Lysine acetylation in human SGBS adipocytes differentiated with the DINCH metabolite MINCH versus solvent (rows 1–172 of 345)

MINCH (monoisononyl cyclohexane-1,2-dicarboxylate) is the main metabolite of DINCH, a plasticizer that replaces phthalates such as DEHP. MINCH has been reported to promote adipogenesis through the nuclear receptor PPARγ. Human SGBS preadipocytes were differentiated for 12 days with 10 µM MINCH or solvent. Acetyl-lysine peptides were enriched by immunoaffinity and each site was normalized to its parent protein.

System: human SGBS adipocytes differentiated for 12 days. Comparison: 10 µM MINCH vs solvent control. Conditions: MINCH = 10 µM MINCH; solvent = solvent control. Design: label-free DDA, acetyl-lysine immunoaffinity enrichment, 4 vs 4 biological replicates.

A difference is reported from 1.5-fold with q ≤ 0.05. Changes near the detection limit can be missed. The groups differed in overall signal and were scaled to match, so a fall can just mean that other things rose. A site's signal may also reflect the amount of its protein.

Of 936 acetylation sites tested, 174 were higher and 171 lower in “MINCH” than in “solvent”.

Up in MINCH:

| gene or accession | residue | name | fold |
| --- | --- | --- | --- |
| ACADVL_K372 | K372 | Very long-chain specific acyl-CoA dehydrogenase, mitochondrial | 33x |
| SARS2_K110 | K110 | Serine--tRNA ligase, mitochondrial | 19x |
| HSDL2_K87 | K87 | Hydroxysteroid dehydrogenase-like protein 2 | 14x |
| HADH_K136 | K136 | Hydroxyacyl-coenzyme A dehydrogenase, mitochondrial | 14x |
| FABP4_K97 | K97 | Fatty acid-binding protein, adipocyte | 14x |
| ANXA2_K115 | K115 | Annexin A2 | 13x |
| IDH2_K180 | K180 | Isocitrate dehydrogenase | 12x |
| ACADVL_K276 | K276 | Very long-chain specific acyl-CoA dehydrogenase, mitochondrial | 12x |
| ACADVL_K278 | K278 | Very long-chain specific acyl-CoA dehydrogenase, mitochondrial | 10x |
| SHMT2_K181 | K181 | Serine hydroxymethyltransferase, mitochondrial | 10x |
| ACO2_K50 | K50 | Aconitate hydratase, mitochondrial | 9.2x |
| HSDL2_K49 | K49 | Hydroxysteroid dehydrogenase-like protein 2 | 8.1x |
| SHMT2_K245 | K245 | Serine hydroxymethyltransferase, mitochondrial | 8.1x |
| ACAA2_K234 | K234 | 3-ketoacyl-CoA thiolase, mitochondrial | 7.5x |
| BCKDHA_K311 | K311 | 2-oxoisovalerate dehydrogenase subunit alpha, mitochondrial | 7.3x |
| HADHA_K759 | K759 | Trifunctional enzyme subunit alpha, mitochondrial | 7.2x |
| HSDL2_K90 | K90 | Hydroxysteroid dehydrogenase-like protein 2 | 7.1x |
| HADHB_K111 | K111 | Trifunctional enzyme subunit beta, mitochondrial | 7.1x |
| AKR1C2_K247 | K247 | Aldo-keto reductase family 1 member C2 | 6.9x |
| HADHA_K569 | K569 | Trifunctional enzyme subunit alpha, mitochondrial | 6.7x |
| DLAT_K552 | K552 | Dihydrolipoyllysine-residue acetyltransferase component of pyruvate dehydrogenase complex, mitochondrial | 6.1x |
| ME2_K156 | K156 | NAD-dependent malic enzyme, mitochondrial | 5.9x |
| FABP5_K72 | K72 | Fatty acid-binding protein 5 | 5.8x |
| HSDL2_K42 | K42 | Hydroxysteroid dehydrogenase-like protein 2 | 5.8x |
| MMUT_K89 | K89 | Methylmalonyl-CoA mutase, mitochondrial | 5.7x |
| ACAA2_K181 | K181 | 3-ketoacyl-CoA thiolase, mitochondrial | 5.7x |
| FABP4_K59 | K59 | Fatty acid-binding protein, adipocyte | 5.6x |
| AKR1C2_K161 | K161 | Aldo-keto reductase family 1 member C2 | 5.5x |
| ASS1_K215 | K215 | Argininosuccinate synthase | 5.4x |
| TECR_K60 | K60 | Very-long-chain enoyl-CoA reductase | 5.4x |
| ACLY_K630 | K630 | ATP-citrate synthase | 5.4x |
| FLNA_K2569 | K2569 | Filamin-A | 5.3x |
| DBI_K19 | K19 | Acyl-CoA-binding protein | 5.3x |
| HSPD1_K359 | K359 | 60 kDa heat shock protein, mitochondrial | 5.1x |
| AK4_K186 | K186 | Adenylate kinase 4, mitochondrial | 4.9x |
| AKR1C2_K4 | K4 | Aldo-keto reductase family 1 member C2 | 4.8x |
| HSD17B10_K99 | K99 | 3-hydroxyacyl-CoA dehydrogenase type-2 | 4.8x |
| ME2_K272 | K272 | NAD-dependent malic enzyme, mitochondrial | 4.8x |
| HSPD1_K218 | K218 | 60 kDa heat shock protein, mitochondrial | 4.7x |
| IDE_K192 | K192 | Insulin-degrading enzyme | 4.7x |
| SUCLG1_K57 | K57 | Succinate--CoA ligase | 4.7x |
| GPD1_K62 | K62 | Glycerol-3-phosphate dehydrogenase | 4.4x |
| PTPN11_K213 | K213 | Tyrosine-protein phosphatase non-receptor type 11 | 4.4x |
| HSDL2_K116 | K116 | Hydroxysteroid dehydrogenase-like protein 2 | 4.4x |
| ACSL1_K543 | K543 | Long-chain-fatty-acid--CoA ligase 1 | 4.4x |
| GBE1_K68 | K68 | 1,4-alpha-glucan-branching enzyme | 4.4x |
| ME2_K240 | K240 | NAD-dependent malic enzyme, mitochondrial | 4.4x |
| PPP2R1A_K280 | K280 | Serine/threonine-protein phosphatase 2A 65 kDa regulatory subunit A alpha isoform | 4.4x |
| ACAA2_K25 | K25 | 3-ketoacyl-CoA thiolase, mitochondrial | 4.3x |
| ACOT2_K104 | K104 | Acyl-coenzyme A thioesterase 2, mitochondrial | 4.3x |
| ALDH1B1_K428 | K428 | Aldehyde dehydrogenase X, mitochondrial | 4.3x |
| FH_K61 | K61 | Fumarate hydratase, mitochondrial | 4.1x |
| HADH_K125 | K125 | Hydroxyacyl-coenzyme A dehydrogenase, mitochondrial | 4.1x |
| GPD1_K289 | K289 | Glycerol-3-phosphate dehydrogenase | 4.1x |
| UCHL1_K115 | K115 | Ubiquitin carboxyl-terminal hydrolase isozyme L1 | 4x |
| HADH_K127 | K127 | Hydroxyacyl-coenzyme A dehydrogenase, mitochondrial | 4x |
| GPD1_K296 | K296 | Glycerol-3-phosphate dehydrogenase | 4x |
| ACAA2_K171 | K171 | 3-ketoacyl-CoA thiolase, mitochondrial | 4x |
| ALDOC_K111 | K111 | Fructose-bisphosphate aldolase C | 4x |
| ACAT1_K230 | K230 | Acetyl-CoA acetyltransferase, mitochondrial | 4x |
| MMUT_K212 | K212 | Methylmalonyl-CoA mutase, mitochondrial | 4x |
| FDPS_K123 | K123 | Farnesyl pyrophosphate synthase | 3.9x |
| MMAB_K211 | K211 | Corrinoid adenosyltransferase MMAB | 3.9x |
| ALDH1B1_K364 | K364 | Aldehyde dehydrogenase X, mitochondrial | 3.8x |
| FABP5_K61 | K61 | Fatty acid-binding protein 5 | 3.8x |
| HADH_K179 | K179 | Hydroxyacyl-coenzyme A dehydrogenase, mitochondrial | 3.8x |
| FABP5_K55 | K55 | Fatty acid-binding protein 5 | 3.7x |
| ACLY_K64 | K64 | ATP-citrate synthase | 3.7x |
| HSPA9_K159 | K159 | Stress-70 protein, mitochondrial | 3.7x |
| CS_K327 | K327 | Citrate synthase, mitochondrial | 3.7x |
| PDHB_K336 | K336 | Pyruvate dehydrogenase E1 component subunit beta, mitochondrial | 3.7x |
| UCHL1_K123 | K123 | Ubiquitin carboxyl-terminal hydrolase isozyme L1 | 3.7x |
| HSPD1_K130 | K130 | 60 kDa heat shock protein, mitochondrial | 3.6x |
| IDH3A_K77 | K77 | Isocitrate dehydrogenase | 3.6x |
| GATD3B_K151 | K151 | Putative glutamine amidotransferase-like class 1 domain-containing protein 3B, mitochondrial | 3.6x |
| ACLY_K968 | K968 | ATP-citrate synthase | 3.6x |
| HSPD1_K361 | K361 | 60 kDa heat shock protein, mitochondrial | 3.5x |
| BPHL_K126 | K126 | Valacyclovir hydrolase | 3.5x |
| SLC25A1_K147 | K147 | Tricarboxylate transport protein, mitochondrial | 3.4x |
| ALDH1B1_K426 | K426 | Aldehyde dehydrogenase X, mitochondrial | 3.4x |
| ACAT1_K190 | K190 | Acetyl-CoA acetyltransferase, mitochondrial | 3.4x |
| HSPD1_K249 | K249 | 60 kDa heat shock protein, mitochondrial | 3.3x |
| MDH2_K78 | K78 | Malate dehydrogenase, mitochondrial | 3.3x |
| ACAA2_K137 | K137 | 3-ketoacyl-CoA thiolase, mitochondrial | 3.2x |

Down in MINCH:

| gene or accession | site | protein name | fold |
| --- | --- | --- | --- |
| RBM14_K164 | K164 | RNA-binding protein 14 | 39x |
| HNRNPA2B1_K112 | K112 | Heterogeneous nuclear ribonucleoproteins A2/B1 | 21x |
| AACS_K394 | K394 | Acetoacetyl-CoA synthetase | 18x |
| ACOT7_K78 | K78 | Cytosolic acyl coenzyme A thioester hydrolase | 16x |
| AACS_K391 | K391 | Acetoacetyl-CoA synthetase | 16x |
| DKC1_K191 | K191 | H/ACA ribonucleoprotein complex subunit DKC1 | 13x |
| psbT | K13 | Histone H2B type 2-E | 12x |
| BCL9L_K36 | K36 | B-cell CLL/lymphoma 9-like protein | 11x |
| GNPNAT1_K147 | K147 | Glucosamine 6-phosphate N-acetyltransferase | 11x |
| NPM1_K141 | K141 | Nucleophosmin | 11x |
| NCL_K116 | K116 | Nucleolin | 11x |
| HMGA2_K26 | K26 | High mobility group protein HMGI-C | 11x |
| SPIDR_K113 | K113 | DNA repair-scaffolding protein | 11x |
| H2BC3_K21 | K21 | Histone H2B type 1-B | 11x |
| H2BC3_K17 | K17 | Histone H2B type 1-B | 11x |
| H2BC3_K16 | K16 | Histone H2B type 1-B | 11x |
| RUNX1_K24 | K24 | Runt-related transcription factor 1 | 10x |
| H4C1_K13 | K13 | Histone H4 | 10x |
| H4C1_K9 | K9 | Histone H4 | 9.9x |
| HNRNPA1_K52 | K52 | Heterogeneous nuclear ribonucleoprotein A1 | 9.4x |
| HIRA_K114 | K114 | Protein HIRA | 9.1x |
| H4C1_K17 | K17 | Histone H4 | 8.5x |
| NCL_K102 | K102 | Nucleolin | 8.4x |
| CREBBP_K1583 | K1583 | CREB-binding protein | 8.3x |
| LMNA_K270 | K270 | Prelamin-A/C | 8.3x |
| ETS1_K245 | K245 | Protein C-ets-1 | 8.2x |
| ZYX_K279 | K279 | Zyxin | 8.1x |
| TALDO1_K269 | K269 | Transaldolase | 8x |
| H4C1_K6 | K6 | Histone H4 | 7.7x |
| ACOX3_K212 | K212 | Peroxisomal acyl-coenzyme A oxidase 3 | 7.5x |
| CREBBP_K1587 | K1587 | CREB-binding protein | 7.3x |
| PSAP_K438 | K438 | Prosaposin | 7.2x |
| SFPQ_K704 | K704 | Splicing factor, proline- and glutamine-rich | 7.1x |
| BRD8_K85 | K85 | Bromodomain-containing protein 8 | 7.1x |
| PTMS_K92 | K92 | Parathymosin | 6.9x |
| EP300_K1167 | K1167 | Histone acetyltransferase p300 | 6.6x |
| EP300_K1546 | K1546 | Histone acetyltransferase p300 | 6.6x |
| EP300_K1542 | K1542 | Histone acetyltransferase p300 | 6.6x |
| ACTN4_K323 | K323 | Alpha-actinin-4 | 6.6x |
| NDUFA10_K80 | K80 | NADH dehydrogenase [ubiquinone] 1 alpha subcomplex subunit 10, mitochondrial | 6.4x |
| BAZ1B_K1335 | K1335 | Tyrosine-protein kinase BAZ1B | 6.3x |
| EP300_K1549 | K1549 | Histone acetyltransferase p300 | 6x |
| SEPTIN7_K181 | K181 | Septin-7 | 6x |
| TMSB4X_K26 | K26 | Thymosin beta-4 | 5.9x |
| CS_K395 | K395 | Citrate synthase, mitochondrial | 5.9x |
| TCOF1_K746 | K746 | Treacle protein | 5.8x |
| RPS20_K8 | K8 | Small ribosomal subunit protein uS10 | 5.8x |
| LLGL1_K1064 | K1064 | Lethal(2) giant larvae protein homolog 1 | 5.2x |
| CREBBP_K1216 | K1216 | CREB-binding protein | 5.2x |
| GNPNAT1_K152 | K152 | Glucosamine 6-phosphate N-acetyltransferase | 5.1x |
| HNRNPA3_K4 | K4 | Heterogeneous nuclear ribonucleoprotein A3 | 5.1x |
| KRT8_K101 | K101 | Keratin, type II cytoskeletal 8 | 5.1x |
| CKAP4_K223 | K223 | Cytoskeleton-associated protein 4 | 5x |
| CREBBP_K1741 | K1741 | CREB-binding protein | 4.8x |
| DRAP1_K106 | K106 | Dr1-associated corepressor | 4.8x |
| ING4_K127 | K127 | Inhibitor of growth protein 4 | 4.8x |
| ENO2_K343 | K343 | Gamma-enolase | 4.6x |
| CREBBP_K1744 | K1744 | CREB-binding protein | 4.6x |
| NCOA2_K780 | K780 | Nuclear receptor coactivator 2 | 4.5x |
| ATRX_K967 | K967 | Transcriptional regulator ATRX | 4.5x |
| PLEC_K3503 | K3503 | Plectin | 4.5x |
| PGAM1_K157 | K157 | Phosphoglycerate mutase 1 | 4.3x |
| ACTB_K68 | K68 | Actin, cytoplasmic 1 | 4.3x |
| HNRNPU_K814 | K814 | Heterogeneous nuclear ribonucleoprotein U | 4.3x |
| RPL18A_K136 | K136 | Large ribosomal subunit protein eL20 | 4.3x |
| NUDT21_K23 | K23 | Cleavage and polyadenylation specificity factor subunit 5 | 4.2x |
| PSMD1_K310 | K310 | 26S proteasome non-ATPase regulatory subunit 1 | 4.2x |
| PTMS_K15 | K15 | Parathymosin | 3.9x |
| PTMS_K18 | K18 | Parathymosin | 3.8x |
| CREBBP_K1762 | K1762 | CREB-binding protein | 3.8x |
| ALDH1L2_K886 | K886 | Mitochondrial 10-formyltetrahydrofolate dehydrogenase | 3.7x |
| OSGEPL1_K299 | K299 | tRNA N6-adenosine threonylcarbamoyltransferase, mitochondrial | 3.7x |
| ATP5PB_K154 | K154 | ATP synthase F(0) complex subunit B1, mitochondrial | 3.6x |
| MYOF_K430 | K430 | Myoferlin | 3.6x |
| PSMC4_K418 | K418 | 26S proteasome regulatory subunit 6B | 3.5x |
| FLNA_K704 | K704 | Filamin-A | 3.5x |
| H3-3A_K28 | K28 | Histone H3.3 | 3.5x |
| FLNA_K578 | K578 | Filamin-A | 3.4x |
| TUBB2A_K19 | K19 | Tubulin beta-2A chain | 3.4x |
| TUBB_K19 | K19 | Tubulin beta chain | 3.3x |
| RPL4_K29 | K29 | Large ribosomal subunit protein uL4 | 3.3x |
| NAA50_K37 | K37 | N-alpha-acetyltransferase 50 | 3.3x |
| ANXA4_K241 | K241 | Annexin A4 | 3.3x |
| NAA50_K34 | K34 | N-alpha-acetyltransferase 50 | 3.3x |

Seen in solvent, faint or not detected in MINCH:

| id | site | protein name | replicates detected |
| --- | --- | --- | --- |
| MEAF6_K151 | K151 | Chromatin modification-related protein MEAF6 | 4/4 |
| FBN1_K54 | K54 | Fibrillin-1 | 4/4 |
| YAP1_K280 | K280 | Transcriptional coactivator YAP1 | 4/4 |
| A2ML1_K1088 | K1088 | Alpha-2-macroglobulin-like protein 1 | 4/4 |

MINCH raised acetylation on mitochondrial fatty acid oxidation and citric acid cycle enzymes, including ACADVL, HADH, HADHA, HADHB, ACAA2, ACO2 and IDH2, and on the lipid-binding proteins FABP4 and FABP5. Many lysines in the histone H2B N-terminal tails and histone H4 K9 and K13 were lower, as were sites on the nucleolar proteins nucleophosmin and nucleolin. The pattern resembles a milder version of rosiglitazone-driven differentiation and may partly reflect more advanced adipocyte conversion.